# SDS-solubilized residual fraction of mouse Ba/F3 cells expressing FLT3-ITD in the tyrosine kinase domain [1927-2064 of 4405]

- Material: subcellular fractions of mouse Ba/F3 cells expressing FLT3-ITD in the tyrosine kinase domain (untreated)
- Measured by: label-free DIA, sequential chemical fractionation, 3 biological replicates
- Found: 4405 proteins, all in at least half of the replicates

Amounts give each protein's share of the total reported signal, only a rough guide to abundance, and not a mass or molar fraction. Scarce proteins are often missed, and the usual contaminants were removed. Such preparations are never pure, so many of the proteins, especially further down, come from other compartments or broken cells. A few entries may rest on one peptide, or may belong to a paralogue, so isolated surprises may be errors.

{"gene": "Bcl2", "protein name": "Apoptosis regulator Bcl-2", "amount (ppm)": 59, "annotated in": "mitochondrion and nucleus"}
{"gene": "Nsd2", "protein name": "Histone-lysine N-methyltransferase NSD2", "amount (ppm)": 59, "annotated in": "nucleus and chromosome"}
{"gene": "Exosc7", "protein name": "Exosome complex exonuclease RRP42", "amount (ppm)": 59, "annotated in": "nucleus and nucleolus"}
{"gene": "Vrk3", "protein name": "Serine/threonine-protein kinase VRK3", "amount (ppm)": 59, "annotated in": "nucleus and cytoplasm"}
{"gene": "Dpp3", "protein name": "Dipeptidyl peptidase 3", "amount (ppm)": 59, "annotated in": "cytoplasm and cytosol"}
{"gene": "Alkbh5", "protein name": "RNA demethylase ALKBH5", "amount (ppm)": 59, "annotated in": "nucleus"}
{"gene": "Nupl2", "protein name": "", "amount (ppm)": 59, "annotated in": ""}
{"gene": "Plin2", "protein name": "Perilipin-2", "amount (ppm)": 59, "annotated in": "membrane and lipid droplet"}
{"gene": "Vcl", "protein name": "Vinculin", "amount (ppm)": 59, "annotated in": "cell membrane and cell junction"}
{"gene": "Denr", "protein name": "Density-regulated protein", "amount (ppm)": 58, "annotated in": "cytoplasm"}
{"gene": "Mrps26", "protein name": "Small ribosomal subunit protein mS26", "amount (ppm)": 58, "annotated in": "mitochondrion"}
{"gene": "Ythdf3", "protein name": "YTH domain-containing family protein 3", "amount (ppm)": 58, "annotated in": "cytoplasm and cytosol"}
{"gene": "Tex10", "protein name": "Testis-expressed protein 10", "amount (ppm)": 58, "annotated in": "nucleus and nucleolus"}
{"gene": "Cd2bp2", "protein name": "CD2 antigen cytoplasmic tail-binding protein 2", "amount (ppm)": 58, "annotated in": "cytoplasm and nucleus"}
{"gene": "Fcf1", "protein name": "rRNA-processing protein FCF1 homolog", "amount (ppm)": 58, "annotated in": "nucleus and nucleolus"}
{"gene": "Brd3", "protein name": "Bromodomain-containing protein 3", "amount (ppm)": 58, "annotated in": "nucleus and chromosome"}
{"gene": "Dhrs7b", "protein name": "Dehydrogenase/reductase SDR family member 7B", "amount (ppm)": 58, "annotated in": "endoplasmic reticulum"}
{"gene": "Wiz", "protein name": "Protein Wiz", "amount (ppm)": 58, "annotated in": "nucleus"}
{"gene": "Timm44", "protein name": "Mitochondrial import inner membrane translocase subunit TIM44", "amount (ppm)": 58, "annotated in": "mitochondrion"}
{"gene": "Kdm3a", "protein name": "Lysine-specific demethylase 3A", "amount (ppm)": 58, "annotated in": "cytoplasm and nucleus"}
{"gene": "Txnrd2", "protein name": "Thioredoxin reductase 2, mitochondrial", "amount (ppm)": 58, "annotated in": "mitochondrion"}
{"gene": "Sap30", "protein name": "Histone deacetylase complex subunit SAP30", "amount (ppm)": 58, "annotated in": "nucleus"}
{"gene": "Brd1", "protein name": "Bromodomain-containing protein 1", "amount (ppm)": 58, "annotated in": "nucleus and chromosome"}
{"gene": "Rbm7", "protein name": "RNA-binding protein 7", "amount (ppm)": 58, "annotated in": "nucleus and nucleoplasm"}
{"gene": "Tap2", "protein name": "Antigen peptide transporter 2", "amount (ppm)": 58, "annotated in": "endoplasmic reticulum"}
{"gene": "Bcl7a", "protein name": "B-cell CLL/lymphoma 7 protein family member A", "amount (ppm)": 58, "annotated in": ""}
{"gene": "Srpra", "protein name": "Signal recognition particle receptor subunit alpha", "amount (ppm)": 58, "annotated in": "endoplasmic reticulum"}
{"gene": "Tmed2", "protein name": "Transmembrane emp24 domain-containing protein 2", "amount (ppm)": 58, "annotated in": "cytoplasmic vesicle membrane and cytoplasmic vesicle"}
{"gene": "Timm21", "protein name": "Mitochondrial import inner membrane translocase subunit Tim21", "amount (ppm)": 58, "annotated in": "mitochondrion"}
{"gene": "Acot8", "protein name": "Acyl-coenzyme A thioesterase 8", "amount (ppm)": 58, "annotated in": "peroxisome"}
{"gene": "Iscu", "protein name": "Iron-sulfur cluster assembly enzyme ISCU", "amount (ppm)": 57, "annotated in": "mitochondrion"}
{"gene": "Tars", "protein name": "", "amount (ppm)": 57, "annotated in": ""}
{"gene": "Trappc8", "protein name": "", "amount (ppm)": 57, "annotated in": ""}
{"gene": "Mavs", "protein name": "Mitochondrial antiviral-signaling protein", "amount (ppm)": 57, "annotated in": "mitochondrion and peroxisome"}
{"gene": "Ube2e1", "protein name": "Ubiquitin-conjugating enzyme E2 E1", "amount (ppm)": 57, "annotated in": "nucleus"}
{"gene": "Dhx16", "protein name": "", "amount (ppm)": 57, "annotated in": ""}
{"gene": "Uba2", "protein name": "SUMO-activating enzyme subunit 2", "amount (ppm)": 57, "annotated in": "cytoplasm and nucleus"}
{"gene": "Lsm14a", "protein name": "Protein LSM14 homolog A", "amount (ppm)": 57, "annotated in": "cytoplasm and p-body"}
{"gene": "Mycbp2", "protein name": "E3 ubiquitin-protein ligase MYCBP2", "amount (ppm)": 57, "annotated in": "nucleus and cell projection"}
{"gene": "Sugt1", "protein name": "Protein SGT1 homolog", "amount (ppm)": 57, "annotated in": "cytoplasm and nucleus"}
{"gene": "Tax1bp1", "protein name": "Tax1-binding protein 1 homolog", "amount (ppm)": 57, "annotated in": "cytoplasm and mitochondrion"}
{"gene": "Impa2", "protein name": "Inositol monophosphatase 2", "amount (ppm)": 57, "annotated in": "cytoplasm"}
{"gene": "Fmnl1", "protein name": "Formin-like protein 1", "amount (ppm)": 57, "annotated in": "cytoplasm and cell membrane"}
{"gene": "Hdgfl2", "protein name": "Hepatoma-derived growth factor-related protein 2", "amount (ppm)": 57, "annotated in": "cytoplasm and nucleus"}
{"gene": "Emc6", "protein name": "ER membrane protein complex subunit 6", "amount (ppm)": 57, "annotated in": "endoplasmic reticulum"}
{"gene": "Pi4ka", "protein name": "Phosphatidylinositol 4-kinase alpha", "amount (ppm)": 57, "annotated in": "cytoplasm and cell membrane"}
{"gene": "Cdca7", "protein name": "Cell division cycle-associated protein 7", "amount (ppm)": 57, "annotated in": "nucleus and cytoplasm"}
{"gene": "Suds3", "protein name": "Sin3 histone deacetylase corepressor complex component SDS3", "amount (ppm)": 57, "annotated in": "nucleus"}
{"gene": "Vrk2", "protein name": "Serine/threonine-protein kinase VRK2", "amount (ppm)": 57, "annotated in": "cytoplasm and endoplasmic reticulum"}
{"gene": "Thyn1", "protein name": "Thymocyte nuclear protein 1", "amount (ppm)": 56, "annotated in": "nucleus"}
{"gene": "Brd8", "protein name": "Bromodomain-containing protein 8", "amount (ppm)": 56, "annotated in": "nucleus"}
{"gene": "Clptm1l", "protein name": "Lipid scramblase CLPTM1L", "amount (ppm)": 56, "annotated in": "endoplasmic reticulum"}
{"gene": "Letm1", "protein name": "Mitochondrial proton/calcium exchanger protein", "amount (ppm)": 56, "annotated in": "mitochondrion"}
{"gene": "Parvg", "protein name": "Gamma-parvin", "amount (ppm)": 56, "annotated in": "cell junction and focal adhesion"}
{"gene": "Fis1", "protein name": "Mitochondrial fission 1 protein", "amount (ppm)": 56, "annotated in": "mitochondrion and peroxisome"}
{"gene": "Pstpip2", "protein name": "Proline-serine-threonine phosphatase-interacting protein 2", "amount (ppm)": 56, "annotated in": "cytoplasm and membrane"}
{"gene": "Dock10", "protein name": "Dedicator of cytokinesis protein 10", "amount (ppm)": 56, "annotated in": "nucleus and cytoplasm"}
{"gene": "Vps13a", "protein name": "Intermembrane lipid transfer protein VPS13A", "amount (ppm)": 56, "annotated in": "mitochondrion and endoplasmic reticulum"}
{"gene": "Ppp6r3", "protein name": "Serine/threonine-protein phosphatase 6 regulatory subunit 3", "amount (ppm)": 56, "annotated in": "cytoplasm and nucleus"}
{"gene": "Tfrc", "protein name": "Transferrin receptor protein 1", "amount (ppm)": 56, "annotated in": "cell membrane and melanosome"}
{"gene": "Rer1", "protein name": "Protein RER1", "amount (ppm)": 56, "annotated in": "Golgi"}
{"gene": "Mpo", "protein name": "Myeloperoxidase", "amount (ppm)": 56, "annotated in": "lysosome"}
{"gene": "Cdk12", "protein name": "Cyclin-dependent kinase 12", "amount (ppm)": 55, "annotated in": "nucleus"}
{"gene": "Tcf20", "protein name": "Transcription factor 20", "amount (ppm)": 55, "annotated in": "nucleus"}
{"gene": "Creg1", "protein name": "Protein CREG1", "amount (ppm)": 55, "annotated in": "secreted"}
{"gene": "Ndufc2", "protein name": "NADH dehydrogenase [ubiquinone] 1 subunit C2", "amount (ppm)": 55, "annotated in": "mitochondrion"}
{"gene": "Ces2g", "protein name": "", "amount (ppm)": 55, "annotated in": ""}
{"gene": "Ncstn", "protein name": "Nicastrin", "amount (ppm)": 55, "annotated in": "membrane and cytoplasmic vesicle membrane"}
{"gene": "Ikzf1", "protein name": "DNA-binding protein Ikaros", "amount (ppm)": 55, "annotated in": "nucleus and cytoplasm"}
{"gene": "S100a10", "protein name": "Protein S100-A10", "amount (ppm)": 55, "annotated in": ""}
{"gene": "Mia3", "protein name": "Transport and Golgi organization protein 1 homolog", "amount (ppm)": 55, "annotated in": "endoplasmic reticulum"}
{"gene": "Caap1", "protein name": "Caspase activity and apoptosis inhibitor 1", "amount (ppm)": 55, "annotated in": ""}
{"gene": "Uqcc2", "protein name": "Ubiquinol-cytochrome c reductase complex assembly factor 2", "amount (ppm)": 55, "annotated in": "mitochondrion"}
{"gene": "Senp7", "protein name": "Sentrin-specific protease 7", "amount (ppm)": 55, "annotated in": "cytoplasm"}
{"gene": "Emc10", "protein name": "ER membrane protein complex subunit 10", "amount (ppm)": 55, "annotated in": "secreted and endoplasmic reticulum"}
{"gene": "Rhoa", "protein name": "Transforming protein RhoA", "amount (ppm)": 55, "annotated in": "cell membrane and cytoplasm"}
{"gene": "Morc3", "protein name": "MORC family CW-type zinc finger protein 3", "amount (ppm)": 55, "annotated in": "nucleus and nucleoplasm"}
{"gene": "Rprd1a", "protein name": "Regulation of nuclear pre-mRNA domain-containing protein 1A", "amount (ppm)": 55, "annotated in": "nucleus"}
{"gene": "Map4", "protein name": "Microtubule-associated protein 4", "amount (ppm)": 55, "annotated in": "cytoplasm and cytoskeleton"}
{"gene": "Tap1", "protein name": "Antigen peptide transporter 1", "amount (ppm)": 55, "annotated in": "endoplasmic reticulum"}
{"gene": "Kdm3b", "protein name": "Lysine-specific demethylase 3B", "amount (ppm)": 55, "annotated in": "nucleus"}
{"gene": "Nelfb", "protein name": "Negative elongation factor B", "amount (ppm)": 55, "annotated in": "nucleus"}
{"gene": "LRWD1", "protein name": "Leucine-rich repeat and WD repeat-containing protein 1", "amount (ppm)": 55, "annotated in": "nucleus and chromosome"}
{"gene": "Ints2", "protein name": "Integrator complex subunit 2", "amount (ppm)": 55, "annotated in": "nucleus and cytoplasm"}
{"gene": "Xrcc5", "protein name": "X-ray repair cross-complementing protein 5", "amount (ppm)": 55, "annotated in": "nucleus and nucleolus"}
{"gene": "Cenpq", "protein name": "Centromere protein Q", "amount (ppm)": 55, "annotated in": "nucleus and chromosome"}
{"gene": "Stxbp2", "protein name": "Syntaxin-binding protein 2", "amount (ppm)": 54, "annotated in": ""}
{"gene": "Impdh1", "protein name": "Inosine-5'-monophosphate dehydrogenase 1", "amount (ppm)": 54, "annotated in": "cytoplasm and nucleus"}
{"gene": "Chtf8", "protein name": "Chromosome transmission fidelity protein 8 homolog", "amount (ppm)": 54, "annotated in": "nucleus"}
{"gene": "Stx7", "protein name": "Syntaxin-7", "amount (ppm)": 54, "annotated in": "early endosome membrane"}
{"gene": "Vps39", "protein name": "Vam6/Vps39-like protein", "amount (ppm)": 54, "annotated in": "cytoplasm and lysosome"}
{"gene": "Jakmip1", "protein name": "Janus kinase and microtubule-interacting protein 1", "amount (ppm)": 54, "annotated in": "cytoplasm and cytoskeleton"}
{"gene": "Cbfa2t3", "protein name": "Protein CBFA2T3", "amount (ppm)": 54, "annotated in": "nucleus and nucleolus"}
{"gene": "Grn", "protein name": "Progranulin", "amount (ppm)": 54, "annotated in": "secreted and lysosome"}
{"gene": "Pola2", "protein name": "DNA polymerase alpha subunit B", "amount (ppm)": 54, "annotated in": "nucleus"}
{"gene": "Ndufb1", "protein name": "NADH dehydrogenase [ubiquinone] 1 beta subcomplex subunit 1", "amount (ppm)": 54, "annotated in": "mitochondrion"}
{"gene": "Zcchc10", "protein name": "Zinc finger CCHC domain-containing protein 10", "amount (ppm)": 54, "annotated in": ""}
{"gene": "Acsl3", "protein name": "Fatty acid CoA ligase Acsl3", "amount (ppm)": 54, "annotated in": "mitochondrion and peroxisome"}
{"gene": "Rpp40", "protein name": "Ribonuclease P protein subunit p40", "amount (ppm)": 53, "annotated in": "nucleus and nucleolus"}
{"gene": "Clic4", "protein name": "Chloride intracellular channel protein 4", "amount (ppm)": 53, "annotated in": "cytoplasm and cytoskeleton"}
{"gene": "Acaca", "protein name": "Acetyl-CoA carboxylase 1", "amount (ppm)": 53, "annotated in": "cytoplasm and cytosol"}
{"gene": "Samsn1", "protein name": "SAM domain-containing protein SAMSN-1", "amount (ppm)": 53, "annotated in": "nucleus and cytoplasm"}
{"gene": "C1d", "protein name": "Nuclear nucleic acid-binding protein C1D", "amount (ppm)": 53, "annotated in": "nucleus and cytoplasm"}
{"gene": "Faf2", "protein name": "FAS-associated factor 2", "amount (ppm)": 53, "annotated in": "cytoplasm and lipid droplet"}
{"gene": "Fnbp1", "protein name": "Formin-binding protein 1", "amount (ppm)": 53, "annotated in": "cytoplasm and cytoskeleton"}
{"gene": "Esco2", "protein name": "N-acetyltransferase ESCO2", "amount (ppm)": 53, "annotated in": "nucleus and chromosome"}
{"gene": "Nom1", "protein name": "Nucleolar MIF4G domain-containing protein 1", "amount (ppm)": 53, "annotated in": "nucleus and nucleolus"}
{"gene": "Tm9sf4", "protein name": "Transmembrane 9 superfamily member 4", "amount (ppm)": 53, "annotated in": "membrane and Golgi"}
{"gene": "Gpkow", "protein name": "G-patch domain and KOW motifs-containing protein", "amount (ppm)": 53, "annotated in": "nucleus"}
{"gene": "Mrps34", "protein name": "Small ribosomal subunit protein mS34", "amount (ppm)": 53, "annotated in": "mitochondrion"}
{"gene": "Prpf38b", "protein name": "Pre-mRNA-splicing factor 38B", "amount (ppm)": 53, "annotated in": "nucleus"}
{"gene": "G6pdx", "protein name": "Glucose-6-phosphate 1-dehydrogenase X", "amount (ppm)": 52, "annotated in": "cytoplasm and cytosol"}
{"gene": "Rcn2", "protein name": "Reticulocalbin-2", "amount (ppm)": 52, "annotated in": "endoplasmic reticulum"}
{"gene": "Nfatc1", "protein name": "Nuclear factor of activated T-cells, cytoplasmic 1", "amount (ppm)": 52, "annotated in": "cytoplasm and nucleus"}
{"gene": "Ccdc167", "protein name": "Coiled-coil domain-containing protein 167", "amount (ppm)": 52, "annotated in": "membrane"}
{"gene": "Traf3ip3", "protein name": "TRAF3-interacting JNK-activating modulator", "amount (ppm)": 52, "annotated in": "cell membrane and Golgi"}
{"gene": "Polr1a", "protein name": "DNA-directed RNA polymerase I subunit RPA1", "amount (ppm)": 52, "annotated in": "nucleus and nucleolus"}
{"gene": "Lias", "protein name": "Lipoyl synthase, mitochondrial", "amount (ppm)": 52, "annotated in": "mitochondrion"}
{"gene": "Cstf2t", "protein name": "Cleavage stimulation factor subunit 2 tau variant", "amount (ppm)": 52, "annotated in": "nucleus"}
{"gene": "Bhlhe40", "protein name": "Class E basic helix-loop-helix protein 40", "amount (ppm)": 52, "annotated in": "cytoplasm and nucleus"}
{"gene": "Rreb1", "protein name": "Ras-responsive element-binding protein 1", "amount (ppm)": 52, "annotated in": "nucleus"}
{"gene": "Scfd2", "protein name": "Sec1 family domain-containing protein 2", "amount (ppm)": 52, "annotated in": ""}
{"gene": "Lmf1", "protein name": "Lipase maturation factor 1", "amount (ppm)": 52, "annotated in": "endoplasmic reticulum"}
{"gene": "Smap1", "protein name": "Stromal membrane-associated protein 1", "amount (ppm)": 52, "annotated in": "cell membrane"}
{"gene": "Eps15l1", "protein name": "Epidermal growth factor receptor substrate 15-like 1", "amount (ppm)": 52, "annotated in": "cell membrane and nucleus"}
{"gene": "Pin4", "protein name": "Peptidyl-prolyl cis-trans isomerase NIMA-interacting 4", "amount (ppm)": 52, "annotated in": "nucleus and nucleolus"}
{"gene": "Gsr", "protein name": "Glutathione reductase, mitochondrial", "amount (ppm)": 52, "annotated in": "mitochondrion and cytoplasm"}
{"gene": "Purb", "protein name": "Transcriptional regulator protein Pur-beta", "amount (ppm)": 52, "annotated in": "nucleus"}
{"gene": "Lsm12", "protein name": "Protein LSM12", "amount (ppm)": 52, "annotated in": "cytoplasm"}
{"gene": "Thop1", "protein name": "Thimet oligopeptidase", "amount (ppm)": 52, "annotated in": "cytoplasm"}
{"gene": "Vwa5a", "protein name": "von Willebrand factor A domain-containing protein 5A", "amount (ppm)": 52, "annotated in": ""}
{"gene": "Tsfm", "protein name": "Elongation factor Ts, mitochondrial", "amount (ppm)": 52, "annotated in": "mitochondrion"}
{"gene": "Irf2bp1", "protein name": "Interferon regulatory factor 2-binding protein 1", "amount (ppm)": 52, "annotated in": "nucleus"}
{"gene": "Rbx1", "protein name": "E3 ubiquitin-protein ligase RBX1", "amount (ppm)": 52, "annotated in": "cytoplasm and nucleus"}
{"gene": "Tomm22", "protein name": "Mitochondrial import receptor subunit TOM22 homolog", "amount (ppm)": 52, "annotated in": "mitochondrion"}
{"gene": "Chmp1a", "protein name": "Charged multivesicular body protein 1a", "amount (ppm)": 51, "annotated in": "cytoplasm and endosome membrane"}
{"gene": "Stk24", "protein name": "Serine/threonine-protein kinase 24", "amount (ppm)": 51, "annotated in": "cytoplasm and nucleus"}
{"gene": "Jade3", "protein name": "Protein Jade-3", "amount (ppm)": 51, "annotated in": ""}